PC 34:0

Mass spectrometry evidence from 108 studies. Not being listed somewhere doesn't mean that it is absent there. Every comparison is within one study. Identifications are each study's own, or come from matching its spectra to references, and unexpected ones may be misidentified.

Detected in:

  blood plasma (Homo sapiens) [13 studies]
  liver (Mus musculus) [10 studies]
  blood plasma (Mus musculus) [7 studies]
  blood plasma (Rattus norvegicus) [5 studies]
  cerebral cortex (Mus musculus) [4 studies]
  blood serum (Mus musculus) [4 studies]
  blood serum (Homo sapiens) [3 studies]
  feces (Homo sapiens) [3 studies]
  brain (Mus musculus) [3 studies]
  kidney (Mus musculus) [3 studies]
  cecal contents (Mus musculus) [3 studies]
  head (Drosophila melanogaster) [2 studies]
  skeletal muscle (Mus musculus) [2 studies]
  peritoneal macrophages (Mus musculus) [2 studies]
  bone marrow-derived macrophages (Mus musculus) [2 studies]
  sciatic nerve (Mus musculus) [2 studies]
  basal ganglia (Mus musculus) [2 studies]
  cerebellum (Mus musculus) [2 studies]
  hippocampus (Mus musculus) [2 studies]
  hypothalamus (Mus musculus) [2 studies]
  medulla (Mus musculus) [2 studies]
  midbrain (Mus musculus) [2 studies]
  olfactory bulb (Mus musculus) [2 studies]
  pons (Mus musculus) [2 studies]
  thalamus (Mus musculus) [2 studies]
  lung airways (Mus musculus) [2 studies]
  bulb (Allium sativum) [1 study]
  blood plasma (Bos taurus) [1 study]
  uterine flush (Bos taurus) [1 study]
  follicular fluid (Bos taurus) [1 study]
  duodenum (Canis lupus familiaris) [1 study]
  ileum (Canis lupus familiaris) [1 study]
  colon (Canis lupus familiaris) [1 study]
  rectum (Canis lupus familiaris) [1 study]
  blood plasma (Canis lupus familiaris) [1 study]
  skeletal muscle (Danio rerio) [1 study]
  fruit (Fragaria x ananassa) [1 study]
  whole body (Haemonchus contortus) [1 study]
  HEK293 cells (Homo sapiens) [1 study]
  MDA-MB-468 cells (Homo sapiens) [1 study]
  subcutaneous adipose tissue (Homo sapiens) [1 study]
  visceral adipose tissue (Homo sapiens) [1 study]
  SKOV3IP1 cells (Homo sapiens) [1 study]
  urine (Homo sapiens) [1 study]
  kidney (Homo sapiens) [1 study]
  bronchoalveolar lavage fluid (Homo sapiens) [1 study]
  K562 cells (Homo sapiens) [1 study]
  iPSC-derived cardiomyocytes (Homo sapiens) [1 study]
  jejunum lumen (Homo sapiens) [1 study]
  liver (Homo sapiens) [1 study]
  esophagus (Homo sapiens) [1 study]
  22Rv1 cells (Homo sapiens) [1 study]
  BE(1)N cells (Homo sapiens) [1 study]
  BE(2) cells (Homo sapiens) [1 study]
  CHLA-122 cells (Homo sapiens) [1 study]
  CHLA-136 cells (Homo sapiens) [1 study]
  CHLA-15 cells (Homo sapiens) [1 study]
  CHLA-20 cells (Homo sapiens) [1 study]
  COG-N-144 cells (Homo sapiens) [1 study]
  COG-N-145 cells (Homo sapiens) [1 study]
  umbilical cord blood plasma (Homo sapiens) [1 study]
  cord blood plasma (Homo sapiens) [1 study]
  brain organoids (Homo sapiens) [1 study]
  adipose stem cells (Homo sapiens) [1 study]
  HEK293T cells (Homo sapiens) [1 study]
  superior frontal grey matter (Homo sapiens) [1 study]
  superior frontal white matter (Homo sapiens) [1 study]
  superior parietal grey matter (Homo sapiens) [1 study]
  superior parietal white matter (Homo sapiens) [1 study]
  thyroid (Homo sapiens) [1 study]
  A375 cells (Homo sapiens) [1 study]
  hippocampus (Homo sapiens) [1 study]
  HCT116 spheroids (Homo sapiens) [1 study]
  HT-29 spheroids (Homo sapiens) [1 study]
  MIA PaCa-2 cells (Homo sapiens) [1 study]
  frontal cortex (Homo sapiens) [1 study]
  blood (Homo sapiens) [1 study]
  foreskin fibroblasts (Homo sapiens with human cytomegalovirus) [1 study]
  foreskin fibroblasts (Homo sapiens) [1 study]
  foreskin fibroblasts (Homo sapiens with Human betaherpesvirus 5) [1 study]
  umbilical vein endothelial cells (Homo sapiens) [1 study]
  ARPE-19 cells (Homo sapiens) [1 study]
  MRC-5 cells (Homo sapiens) [1 study]
  MRC-9 cells (Homo sapiens) [1 study]
  RCC4 cells (Homo sapiens) [1 study]
  glioblastoma stem cells (Homo sapiens) [1 study]
  white adipose tissue (Homo sapiens) [1 study]
  A549 cells (Homo sapiens) [1 study]
  foreskin fibroblasts (Human betaherpesvirus 5) [1 study]
  umbilical vein endothelial cells (Human betaherpesvirus 5) [1 study]
  ARPE-19 cells (Human betaherpesvirus 5) [1 study]
  MRC-5 cells (Human betaherpesvirus 5) [1 study]
  MRC-9 cells (Human betaherpesvirus 5) [1 study]
  leaf (Lactuca sativa) [1 study]
  fruit (Malus domestica) [1 study]
  juvenile whole animal (Metacarcinus magister) [1 study]
  C2C12 cells (Mus musculus) [1 study]
  brown adipose tissue (Mus musculus) [1 study]
  eye (Mus musculus) [1 study]
  small intestine (Mus musculus) [1 study]
  testis (Mus musculus) [1 study]
  proximal small intestine (Mus musculus) [1 study]
  distal small intestine (Mus musculus) [1 study]
  gastric antrum (Mus musculus) [1 study]
  gastric corpus (Mus musculus) [1 study]
  retina (Mus musculus) [1 study]
  epididymal adipose tissue (Mus musculus) [1 study]
  cecum (Mus musculus) [1 study]
  cecum (Mus musculus with Bacteroides thetaiotaomicron) [1 study]
  optic nerve (Mus musculus) [1 study]
  RAW264.7 cells (Mus musculus) [1 study]
  entorhinal cortex (Mus musculus) [1 study]
  primary visual cortex (Mus musculus) [1 study]
  cortical neurons (Mus musculus) [1 study]
  CH12 cells (Mus musculus) [1 study]
  blood serum (Mus musculus with Toxoplasma gondii) [1 study]
  heart (Mus musculus) [1 study]
  spinal cord (Mus musculus) [1 study]
  lung (Mus musculus) [1 study]
  mPDAC1 cells (Mus musculus) [1 study]
  pancreatic tumor cancer cells (Mus musculus) [1 study]
  pancreatic cancer cells (Mus musculus) [1 study]
  embryonic cerebral cortex (Mus musculus) [1 study]
  feces (Mus musculus) [1 study]
  CD4+ T cells (Mus musculus) [1 study]
  portal vein plasma (Mus musculus) [1 study]
  leaf (Ocimum basilicum) [1 study]
  supraspinatus muscle (Rattus norvegicus) [1 study]
  colon (Rattus norvegicus) [1 study]
  intestinal neoplasm (Rattus norvegicus) [1 study]
  blood serum (Rattus norvegicus) [1 study]
  hippocampus (Rattus norvegicus) [1 study]
  gastrocnemius muscle (Rattus norvegicus) [1 study]
  heart (Rattus norvegicus) [1 study]
  kidney (Rattus norvegicus) [1 study]
  lung (Rattus norvegicus) [1 study]
  liver (Rattus norvegicus) [1 study]
  fruit (Solanum lycopersicum) [1 study]
  feces (microbial community with Homo sapiens) [1 study]

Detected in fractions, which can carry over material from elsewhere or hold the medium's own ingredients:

  corpus luteum, lipid droplets (Bos taurus) [1 study]
  blood plasma, HDL (Homo sapiens) [1 study]
  frontal cortex, extracellular vesicles (Homo sapiens) [1 study]
  gastric antrum, isolated glands (Mus musculus) [1 study]
  gastric corpus, isolated glands (Mus musculus) [1 study]
  RAW264.7 cells, dense microsomes (Mus musculus) [1 study]
  RAW264.7 cells, mitochondria (Mus musculus) [1 study]
  RAW264.7 cells, nucleus (Mus musculus) [1 study]
  RAW264.7 cells, plasma membrane (Mus musculus) [1 study]
  skeletal muscle, mitochondria (Mus musculus) [1 study]

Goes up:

  high-fat diet with placebo vs chow diet — plasma of C57BL/6J mice from Jackson Laboratory — 1.7-fold (n=3)
  high-fat diet with placebo vs chow diet — plasma of 129S6/SvEvTac mice from Taconic Farms — 1.8-fold (n=4)
  high-fat diet vs low-fat control diet, after meal — blood plasma of rats fed a high-fat diet vs blood plasma of rats fed a low-fat control diet — 1.6-fold (n=10)
  high-fat diet (placebo water) vs chow diet — cecal contents of C57BL/6J mice — 2.5-fold (n=3)
  TFG knockout vs wild type — CH12 mouse B lymphoma cells — 3.2-fold (n=7)
  infarct region 3 days after ischemia/reperfusion vs sham control — left ventricle heart tissue of mice — 1.8-fold (n=6)
  border region 3 days after ischemia/reperfusion vs sham control — left ventricle heart tissue of mice — 1.8-fold (n=6)

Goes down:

  diabetic (type 1 diabetes) vs non-diabetic — plasma of 36-week-old non-obese diabetic (NOD) mice — 1.6-fold (n=30)
  trans vs cis unsaturated high-fat diet — blood plasma of Ldlr-/- mice fed a high-fat diet enriched in trans unsaturated fatty acids vs blood plasma of Ldlr-/- mice fed a high-fat diet enriched in cis unsaturated fatty acids — 2.3-fold (n=10)
  pancreatic cancer vs healthy — human blood plasma — 1.6-fold (n=104)
  fasted vs fed in TgL mice after tamoxifen — serum of adult mice — 1.6-fold (n=4)
  Th17 conditions vs no added cytokines, wild type — in vitro differentiated CD4+ T cells from wild-type C57BL/6 mice — 1.8-fold (n=3)
  vegan diet vs omnivore diet — stool of healthy adult volunteers — 3.2-fold (n=8)
  age 24 months vs birth — feces of infants and young children — 6.9-fold (n=40)
  specific-pathogen-free microbiota vs germ-free — feces of adult C57BL/6 mice — 2.1-fold (n=6)
  HCMV infection vs mock infection, 96 h post-infection — human foreskin fibroblast (HFF) cells grown to confluence and serum-starved — 4.4-fold (n=3)
  cerulenin (IC50, 48 h) vs control — human HCT 116 colorectal cancer spheroids — 1.6-fold (n=5)
  1000 nM methotrexate (24 h) vs vehicle — human K562 cells — 2.3-fold (n=10)
  trans-fatty-acid vs cis-fatty-acid high-fat diet — liver of Ldlr-/- mice — 2.1-fold (n=10)
  alpha-eleostearic acid (50 uM, 24 h) vs vehicle, in TIFM plus arginine — mouse pancreatic ductal adenocarcinoma mPDAC1 cells cultured in TIFM supplemented with arginine (1.149 mM) — 1.6-fold (n=3)
  30 days after rotator cuff tear vs before tear — left supraspinatus muscle of rats — 1.5-fold (n=5)

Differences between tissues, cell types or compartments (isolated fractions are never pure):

  bone marrow-derived macrophages vs resident peritoneal macrophages — Mus musculus — 1.9-fold higher (n=6)
  cord blood vs first trimester maternal plasma — Homo sapiens — 2.1-fold higher (n=44)